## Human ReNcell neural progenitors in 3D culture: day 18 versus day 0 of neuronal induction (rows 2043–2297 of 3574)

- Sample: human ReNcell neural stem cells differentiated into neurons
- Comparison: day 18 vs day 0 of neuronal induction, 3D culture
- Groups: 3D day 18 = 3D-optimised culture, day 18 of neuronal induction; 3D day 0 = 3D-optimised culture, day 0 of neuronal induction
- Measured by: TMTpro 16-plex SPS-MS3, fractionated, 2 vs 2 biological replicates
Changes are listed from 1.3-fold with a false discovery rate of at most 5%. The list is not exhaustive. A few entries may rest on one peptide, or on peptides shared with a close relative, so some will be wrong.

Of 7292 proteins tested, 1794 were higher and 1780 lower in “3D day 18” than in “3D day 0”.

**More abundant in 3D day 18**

| gene name | protein | fold | replicates agreeing |
| --- | --- | --- | --- |
| MTARC1 | Mitochondrial amidoxime-reducing component 1 | 1.6× | 2/2 |
| NLGN3 | Neuroligin-3 | 1.6× | 2/2 |
| NEO1 | Neogenin | 1.6× | 2/2 |
| SZT2 | KICSTOR complex protein SZT2 | 1.6× | 2/2 |
| HLA-A | HLA class I histocompatibility antigen, A alpha chain | 1.6× | 2/2 |
| RMDN3 | Regulator of microtubule dynamics protein 3 | 1.6× | 2/2 |
| ID4 | DNA-binding protein inhibitor ID-4 | 1.6× | 2/2 |
| ETFB | Electron transfer flavoprotein subunit beta | 1.6× | 2/2 |
| CNP | 2',3'-cyclic-nucleotide 3'-phosphodiesterase | 1.6× | 2/2 |
| FHIT | Bis(5'-adenosyl)-triphosphatase | 1.6× | 2/2 |
| OSBPL1A | Oxysterol-binding protein-related protein 1 | 1.6× | 2/2 |
| MOGS | Mannosyl-oligosaccharide glucosidase | 1.6× | 2/2 |
| IDH3G | Isocitrate dehydrogenase [NAD] subunit gamma, mitochondrial | 1.6× | 2/2 |
| RAB14 | Ras-related protein Rab-14 | 1.6× | 2/2 |
| EMC2 | ER membrane protein complex subunit 2 | 1.6× | 2/2 |
| METTL9 | Protein-L-histidine N-pros-methyltransferase | 1.6× | 2/2 |
| MAP2K5 | Dual specificity mitogen-activated protein kinase kinase 5 | 1.6× | 2/2 |
| LARS2 | Leucine--tRNA ligase, mitochondrial | 1.6× | 2/2 |
| RHOT1 | Mitochondrial Rho GTPase 1 | 1.6× | 2/2 |
| CELSR2 | Cadherin EGF LAG seven-pass G-type receptor 2 | 1.6× | 2/2 |
| IVNS1ABP | Influenza virus NS1A-binding protein | 1.6× | 2/2 |
| FBXL8 | F-box/LRR-repeat protein 8 | 1.6× | 2/2 |
| DHRS1 | Dehydrogenase/reductase SDR family member 1 | 1.6× | 2/2 |
| VPS11 | Vacuolar protein sorting-associated protein 11 homolog | 1.6× | 2/2 |
| QRSL1 | Glutamyl-tRNA(Gln) amidotransferase subunit A, mitochondrial | 1.6× | 2/2 |
| GALNS | N-acetylgalactosamine-6-sulfatase | 1.6× | 2/2 |
| RAB35 | Ras-related protein Rab-35 | 1.6× | 2/2 |
| JAM2 | Junctional adhesion molecule B | 1.6× | 2/2 |
| PCCA | Propionyl-CoA carboxylase alpha chain, mitochondrial | 1.6× | 2/2 |
| MLST8 | Target of rapamycin complex subunit LST8 | 1.6× | 2/2 |
| PRPSAP1 | Phosphoribosyl pyrophosphate synthase-associated protein 1 | 1.6× | 2/2 |
| VPS13D | Intermembrane lipid transfer protein VPS13D | 1.6× | 2/2 |
| OXLD1 | Oxidoreductase-like domain-containing protein 1 | 1.6× | 2/2 |
| IFFO1 | Non-homologous end joining factor IFFO1 | 1.6× | 2/2 |
| CNNM3 | Metal transporter CNNM3 | 1.6× | 2/2 |
| MEGF8 | Multiple epidermal growth factor-like domains protein 8 | 1.6× | 2/2 |
| PCDH18 | Protocadherin-18 | 1.6× | 2/2 |
| DYNC1H1 | Cytoplasmic dynein 1 heavy chain 1 | 1.6× | 2/2 |
| GDI1 | Rab GDP dissociation inhibitor alpha | 1.6× | 2/2 |
| ATP6V0A1 | V-type proton ATPase 116 kDa subunit a 1 | 1.6× | 2/2 |
| BPHL | Serine hydrolase BPHL | 1.6× | 2/2 |
| ZEB2 | Zinc finger E-box-binding homeobox 2 | 1.6× | 2/2 |
| ODR4 | Protein odr-4 homolog | 1.6× | 2/2 |
| DSEL | Dermatan-sulfate epimerase-like protein | 1.6× | 2/2 |
| HLA-C | HLA class I histocompatibility antigen, C alpha chain | 1.6× | 2/2 |
| TLCD1 | TLC domain-containing protein 1 | 1.6× | 2/2 |
| RETSAT | All-trans-retinol 13,14-reductase | 1.6× | 2/2 |
| CYFIP2 | Cytoplasmic FMR1-interacting protein 2 | 1.6× | 2/2 |
| RDH13 | Retinol dehydrogenase 13 | 1.6× | 2/2 |
| EIPR1 | EARP and GARP complex-interacting protein 1 | 1.6× | 2/2 |
| CHUK | Inhibitor of nuclear factor kappa-B kinase subunit alpha | 1.6× | 2/2 |
| NOTCH3 | Neurogenic locus notch homolog protein 3 | 1.6× | 2/2 |
| ITPR2 | Inositol 1,4,5-trisphosphate-gated calcium channel ITPR2 | 1.6× | 2/2 |
| CDK14 | Cyclin-dependent kinase 14 | 1.6× | 2/2 |
| HERC1 | Probable E3 ubiquitin-protein ligase HERC1 | 1.6× | 2/2 |
| HSPA2 | Heat shock-related 70 kDa protein 2 | 1.6× | 2/2 |
| STAT3 | Signal transducer and activator of transcription 3 | 1.6× | 2/2 |
| SNX4 | Sorting nexin-4 | 1.6× | 2/2 |
| AMDHD2 | N-acetylglucosamine-6-phosphate deacetylase | 1.6× | 2/2 |
| PDXK | Pyridoxal kinase | 1.6× | 2/2 |
| MYO5C | Unconventional myosin-Vc | 1.6× | 2/2 |
| RCOR2 | REST corepressor 2 | 1.6× | 2/2 |
| ADD1 | Alpha-adducin | 1.6× | 2/2 |
| CDK20 | Cyclin-dependent kinase 20 | 1.6× | 2/2 |
| AGK | Acylglycerol kinase, mitochondrial | 1.6× | 2/2 |
| TUBA1A | Tubulin alpha-1A chain | 1.6× | 2/2 |
| ANKRD45 | Ankyrin repeat domain-containing protein 45 | 1.6× | 2/2 |
| DENND5B | DENN domain-containing protein 5B | 1.6× | 2/2 |
| SLC3A2 | Amino acid transporter heavy chain SLC3A2 | 1.6× | 2/2 |
| EXOC7 | Exocyst complex component 7 | 1.6× | 2/2 |
| PIK3C2A | Phosphatidylinositol 4-phosphate 3-kinase C2 domain-containing subunit alpha | 1.6× | 2/2 |
| MTMR10 | Myotubularin-related protein 10 | 1.6× | 2/2 |
| PDPR | Pyruvate dehydrogenase phosphatase regulatory subunit, mitochondrial | 1.6× | 2/2 |
| WWOX | WW domain-containing oxidoreductase | 1.6× | 2/2 |
| LRRC8A | Volume-regulated anion channel subunit LRRC8A | 1.6× | 2/2 |
| PEX14 | Peroxisomal membrane protein PEX14 | 1.6× | 2/2 |
| UTRN | Utrophin | 1.6× | 2/2 |
| C4A | Complement C4-A | 1.6× | 2/2 |
| LPIN1 | Phosphatidate phosphatase LPIN1 | 1.6× | 2/2 |
| RAB3A | Ras-related protein Rab-3A | 1.6× | 2/2 |
| DMAC2L | ATP synthase subunit s, mitochondrial | 1.6× | 2/2 |
| SLC27A1 | Long-chain fatty acid transport protein 1 | 1.6× | 2/2 |
| RIC8A | Chaperone Ric-8A | 1.6× | 2/2 |
| FMNL2 | Formin-like protein 2 | 1.6× | 2/2 |
| SELENOT | Thioredoxin reductase-like selenoprotein T | 1.6× | 2/2 |
| TARS3 | Threonine--tRNA ligase 2, cytoplasmic | 1.6× | 2/2 |
| USP46 | Ubiquitin carboxyl-terminal hydrolase 46 | 1.6× | 2/2 |
| SLC29A3 | Equilibrative nucleoside transporter 3 | 1.6× | 2/2 |
| ZBTB12 | Zinc finger and BTB domain-containing protein 12 | 1.6× | 2/2 |
| CCDC120 | Coiled-coil domain-containing protein 120 | 1.6× | 2/2 |
| OGDHL | 2-oxoglutarate dehydrogenase-like, mitochondrial | 1.6× | 2/2 |
| DNAJC11 | DnaJ homolog subfamily C member 11 | 1.6× | 2/2 |
| FYN | Tyrosine-protein kinase Fyn | 1.6× | 2/2 |
| IGFBP3 | Insulin-like growth factor-binding protein 3 | 1.6× | 2/2 |
| TMEM209 | Transmembrane protein 209 | 1.6× | 2/2 |
| ZNF423 | Zinc finger protein 423 | 1.6× | 2/2 |
| IARS2 | Isoleucine--tRNA ligase, mitochondrial | 1.6× | 2/2 |
| TOM1L2 | TOM1-like protein 2 | 1.6× | 2/2 |
| PDHA1 | Pyruvate dehydrogenase E1 component subunit alpha, somatic form, mitochondrial | 1.6× | 2/2 |
| NT5C3A | Cytosolic 5'-nucleotidase 3A | 1.6× | 2/2 |
| AP2A2 | AP-2 complex subunit alpha-2 | 1.6× | 2/2 |
| MTCH2 | Mitochondrial carrier homolog 2 | 1.6× | 2/2 |
| ATP5PO | ATP synthase peripheral stalk subunit OSCP, mitochondrial | 1.6× | 2/2 |
| FHIP2A | FHF complex subunit HOOK interacting protein 2A | 1.6× | 2/2 |
| TRIM4 | E3 ubiquitin-protein ligase TRIM4 | 1.6× | 2/2 |
| PHB1 | Prohibitin 1 | 1.6× | 2/2 |
| TTC7B | Tetratricopeptide repeat protein 7B | 1.6× | 2/2 |
| CTSC | Dipeptidyl peptidase 1 | 1.6× | 2/2 |
| AP5B1 | AP-5 complex subunit beta-1 | 1.6× | 2/2 |
| POFUT2 | GDP-fucose protein O-fucosyltransferase 2 | 1.6× | 2/2 |
| VPS18 | Vacuolar protein sorting-associated protein 18 homolog | 1.6× | 2/2 |
| DLAT | Dihydrolipoyllysine-residue acetyltransferase component of pyruvate dehydrogenase complex, mitochondrial | 1.6× | 2/2 |
| SFXN4 | Sideroflexin-4 | 1.6× | 2/2 |
| RIMKLB | Beta-citrylglutamate synthase B | 1.6× | 2/2 |
| AP5Z1 | AP-5 complex subunit zeta-1 | 1.6× | 2/2 |
| KIFAP3 | Kinesin-associated protein 3 | 1.6× | 2/2 |
| REC8 | Meiotic recombination protein REC8 homolog | 1.6× | 2/2 |
| ADGRB2 | Adhesion G protein-coupled receptor B2 | 1.6× | 2/2 |
| SNTB2 | Beta-2-syntrophin | 1.6× | 2/2 |
| DGKZ | Diacylglycerol kinase zeta | 1.6× | 2/2 |
| CRELD1 | Protein disulfide isomerase CRELD1 | 1.6× | 2/2 |
| ZNF592 | Zinc finger protein 592 | 1.6× | 2/2 |
| ARL5A | ADP-ribosylation factor-like protein 5A | 1.6× | 2/2 |
| ANKRD50 | Ankyrin repeat domain-containing protein 50 | 1.6× | 2/2 |
| STIM2 | Stromal interaction molecule 2 | 1.6× | 2/2 |
| ELF2 | ETS-related transcription factor Elf-2 | 1.6× | 2/2 |
| PLAAT3 | Phospholipase A and acyltransferase 3 | 1.6× | 2/2 |
| FLCN | Folliculin | 1.6× | 2/2 |

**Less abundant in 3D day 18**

| gene | description | fold | replicates agreeing |
| --- | --- | --- | --- |
| AHNAK | Neuroblast differentiation-associated protein AHNAK | 1.6× | 2/2 |
| UBE2V2 | Ubiquitin-conjugating enzyme E2 variant 2 | 1.6× | 2/2 |
| BAG2 | BAG family molecular chaperone regulator 2 | 1.6× | 2/2 |
| CSTF2T | Cleavage stimulation factor subunit 2 tau variant | 1.6× | 2/2 |
| MTA2 | Metastasis-associated protein MTA2 | 1.6× | 2/2 |
| LGALSL | Galectin-related protein | 1.6× | 2/2 |
| SASH1 | SAM and SH3 domain-containing protein 1 | 1.6× | 2/2 |
| PPA1 | Inorganic pyrophosphatase | 1.6× | 2/2 |
| NT5C | 5'(3')-deoxyribonucleotidase, cytosolic type | 1.6× | 2/2 |
| PSMB6 | Proteasome subunit beta type-6 | 1.6× | 2/2 |
| TWF2 | Twinfilin-2 | 1.6× | 2/2 |
| WIZ | Protein Wiz | 1.6× | 2/2 |
| C2CD2 | C2 domain-containing protein 2 | 1.6× | 2/2 |
| TUT7 | Terminal uridylyltransferase 7 | 1.6× | 2/2 |
| POP4 | Ribonuclease P protein subunit p29 | 1.6× | 2/2 |
| RCC1 | Regulator of chromosome condensation | 1.6× | 2/2 |
| PRKACA | cAMP-dependent protein kinase catalytic subunit alpha | 1.6× | 2/2 |
| PABPC4 | Polyadenylate-binding protein 4 | 1.6× | 2/2 |
| CIZ1 | Cip1-interacting zinc finger protein | 1.6× | 2/2 |
| KIF2C | Kinesin-like protein KIF2C | 1.6× | 2/2 |
| CPSF4 | Cleavage and polyadenylation specificity factor subunit 4 | 1.6× | 2/2 |
| VTI1B | Vesicle transport through interaction with t-SNAREs homolog 1B | 1.6× | 2/2 |
| TCEAL4 | Transcription elongation factor A protein-like 4 | 1.6× | 2/2 |
| PRKAR1A | cAMP-dependent protein kinase type I-alpha regulatory subunit | 1.6× | 2/2 |
| TLN1 | Talin-1 | 1.6× | 2/2 |
| CDR2 | Cerebellar degeneration-related protein 2 | 1.6× | 2/2 |
| ZRANB2 | Zinc finger Ran-binding domain-containing protein 2 | 1.6× | 2/2 |
| CPD | Carboxypeptidase D | 1.6× | 2/2 |
| CEP170 | Centrosomal protein of 170 kDa | 1.6× | 2/2 |
| MRPS31 | Small ribosomal subunit protein mS31 | 1.6× | 2/2 |
| CCT8 | T-complex protein 1 subunit theta | 1.6× | 2/2 |
| GIGYF2 | GRB10-interacting GYF protein 2 | 1.6× | 2/2 |
| CMSS1 | Protein CMSS1 | 1.6× | 2/2 |
| DNMBP | Dynamin-binding protein | 1.6× | 2/2 |
| FNBP1L | Formin-binding protein 1-like | 1.6× | 2/2 |
| LPGAT1 | Acyl-CoA:lysophosphatidylglycerol acyltransferase 1 | 1.6× | 2/2 |
| LSM3 | U6 snRNA-associated Sm-like protein LSm3 | 1.6× | 2/2 |
| CENPC | Centromere protein C | 1.6× | 2/2 |
| PHF12 | PHD finger protein 12 | 1.6× | 2/2 |
| IRS2 | Insulin receptor substrate 2 | 1.6× | 2/2 |
| PBK | Lymphokine-activated killer T-cell-originated protein kinase | 1.6× | 2/2 |
| RBM6 | RNA-binding protein 6 | 1.6× | 2/2 |
| COX7A2 | Cytochrome c oxidase subunit 7A2, mitochondrial | 1.6× | 2/2 |
| UCHL5 | Ubiquitin carboxyl-terminal hydrolase isozyme L5 | 1.6× | 2/2 |
| MRPS6 | Small ribosomal subunit protein bS6m | 1.6× | 2/2 |
| NIFK | MKI67 FHA domain-interacting nucleolar phosphoprotein | 1.6× | 2/2 |
| CASP7 | Caspase-7 | 1.6× | 2/2 |
| HMMR | Hyaluronan mediated motility receptor | 1.6× | 2/2 |
| SMARCD2 | SWI/SNF-related matrix-associated actin-dependent regulator of chromatin subfamily D member 2 | 1.6× | 2/2 |
| ERCC5 | DNA excision repair protein ERCC-5 | 1.6× | 2/2 |
| SMC2 | Structural maintenance of chromosomes protein 2 | 1.6× | 2/2 |
| GPX7 | Glutathione peroxidase 7 | 1.6× | 2/2 |
| GLA | Alpha-galactosidase A | 1.6× | 2/2 |
| DTX3L | E3 ubiquitin-protein ligase DTX3L | 1.6× | 2/2 |
| CHAMP1 | Chromosome alignment-maintaining phosphoprotein 1 | 1.6× | 2/2 |
| TXNDC5 | Thioredoxin domain-containing protein 5 | 1.6× | 2/2 |
| NCBP3 | Nuclear cap-binding protein subunit 3 | 1.6× | 2/2 |
| RAD23A | UV excision repair protein RAD23 homolog A | 1.6× | 2/2 |
| VAMP2 | Vesicle-associated membrane protein 2 | 1.6× | 2/2 |
| NCAPG2 | Condensin-2 complex subunit G2 | 1.6× | 2/2 |
| ASS1 | Argininosuccinate synthase | 1.6× | 2/2 |
| ARCN1 | Coatomer subunit delta | 1.6× | 2/2 |
| KIAA2012 | Uncharacterized protein KIAA2012 | 1.6× | 2/2 |
| PTBP1 | Polypyrimidine tract-binding protein 1 | 1.6× | 2/2 |
| MRPS11 | Small ribosomal subunit protein uS11m | 1.6× | 2/2 |
| PACSIN3 | Protein kinase C and casein kinase substrate in neurons protein 3 | 1.6× | 2/2 |
| SALL1 | Sal-like protein 1 | 1.6× | 2/2 |
| HEBP2 | Heme-binding protein 2 | 1.6× | 2/2 |
| GNL2 | Nucleolar GTP-binding protein 2 | 1.6× | 2/2 |
| KHDRBS1 | KH domain-containing, RNA-binding, signal transduction-associated protein 1 | 1.6× | 2/2 |
| ANKRD52 | Serine/threonine-protein phosphatase 6 regulatory ankyrin repeat subunit C | 1.6× | 2/2 |
| YWHAG | 14-3-3 protein gamma | 1.6× | 2/2 |
| PAPOLA | Poly(A) polymerase alpha | 1.6× | 2/2 |
| S100A1 | Protein S100-A1 | 1.6× | 2/2 |
| CACYBP | Calcyclin-binding protein | 1.6× | 2/2 |
| PIAS4 | E3 SUMO-protein ligase PIAS4 | 1.6× | 2/2 |
| PSME1 | Proteasome activator complex subunit 1 | 1.6× | 2/2 |
| HDGFL2 | Hepatoma-derived growth factor-related protein 2 | 1.6× | 2/2 |
| POLR3D | DNA-directed RNA polymerase III subunit RPC4 | 1.6× | 2/2 |
| MAT2B | Methionine adenosyltransferase 2 subunit beta | 1.6× | 2/2 |
| ZC3H11A | Zinc finger CCCH domain-containing protein 11A | 1.6× | 2/2 |
| KLF16 | Krueppel-like factor 16 | 1.6× | 2/2 |
| DDX18 | ATP-dependent RNA helicase DDX18 | 1.6× | 2/2 |
| CDR2L | Cerebellar degeneration-related protein 2-like | 1.6× | 2/2 |
| NUDT1 | Oxidized purine nucleoside triphosphate hydrolase | 1.6× | 2/2 |
| CZIB | CXXC motif containing zinc binding protein | 1.6× | 2/2 |
| PLD3 | 5'-3' exonuclease PLD3 | 1.6× | 2/2 |
| TXN | Thioredoxin | 1.6× | 2/2 |
| TTC38 | Tetratricopeptide repeat protein 38 | 1.6× | 2/2 |
| SSRP1 | FACT complex subunit SSRP1 | 1.6× | 2/2 |
| ARPP19 | cAMP-regulated phosphoprotein 19 | 1.6× | 2/2 |
| ARHGDIA | Rho GDP-dissociation inhibitor 1 | 1.6× | 2/2 |
| SYAP1 | Synapse-associated protein 1 | 1.6× | 2/2 |
| SETD7 | Histone-lysine N-methyltransferase SETD7 | 1.6× | 2/2 |
| MPG | DNA-3-methyladenine glycosylase | 1.6× | 2/2 |
| DRG1 | Developmentally-regulated GTP-binding protein 1 | 1.6× | 2/2 |
| HMGN4 | High mobility group nucleosome-binding domain-containing protein 4 | 1.6× | 2/2 |
| CBX5 | Chromobox protein homolog 5 | 1.6× | 2/2 |
| EARS2 | Nondiscriminating glutamyl-tRNA synthetase EARS2, mitochondrial | 1.6× | 2/2 |
| ABL2 | Tyrosine-protein kinase ABL2 | 1.6× | 2/2 |
| NOVA1 | RNA-binding protein Nova-1 | 1.6× | 2/2 |
| TARS1 | Threonine--tRNA ligase 1, cytoplasmic | 1.6× | 2/2 |
| HSP90AB4P | Putative heat shock protein HSP 90-beta 4 | 1.6× | 2/2 |
| UBE2M | NEDD8-conjugating enzyme Ubc12 | 1.6× | 2/2 |
| CHD1 | Chromodomain-helicase-DNA-binding protein 1 | 1.6× | 2/2 |
| MTDH | Protein LYRIC | 1.6× | 2/2 |
| TFG | Protein TFG | 1.6× | 2/2 |
| DDX24 | ATP-dependent RNA helicase DDX24 | 1.6× | 2/2 |
| SYNCRIP | Heterogeneous nuclear ribonucleoprotein Q | 1.6× | 2/2 |
| TNIP1 | TNFAIP3-interacting protein 1 | 1.6× | 2/2 |
| XIAP | E3 ubiquitin-protein ligase XIAP | 1.6× | 2/2 |
| SPICE1 | Spindle and centriole-associated protein 1 | 1.6× | 2/2 |
| PARVB | Beta-parvin | 1.6× | 2/2 |
| PGK2 | Phosphoglycerate kinase 2 | 1.6× | 2/2 |
| RAPH1 | Ras-associated and pleckstrin homology domains-containing protein 1 | 1.6× | 2/2 |
| DUSP3 | Dual specificity protein phosphatase 3 | 1.6× | 2/2 |
| MGME1 | Mitochondrial genome maintenance exonuclease 1 | 1.6× | 2/2 |
| NSUN4 | 5-cytosine rRNA methyltransferase NSUN4 | 1.6× | 2/2 |
| NDRG3 | Protein NDRG3 | 1.6× | 2/2 |
| C14orf119 | Uncharacterized protein C14orf119 | 1.6× | 2/2 |
| SEMA6D | Semaphorin-6D | 1.6× | 2/2 |
| G3BP2 | Ras GTPase-activating protein-binding protein 2 | 1.6× | 2/2 |
| DFFA | DNA fragmentation factor subunit alpha | 1.6× | 2/2 |
| RPS7 | Small ribosomal subunit protein eS7 | 1.6× | 2/2 |
| DCTD | Deoxycytidylate deaminase | 1.6× | 2/2 |
| MRI1 | Methylthioribose-1-phosphate isomerase | 1.6× | 2/2 |
| PM20D2 | Xaa-Arg dipeptidase | 1.6× | 2/2 |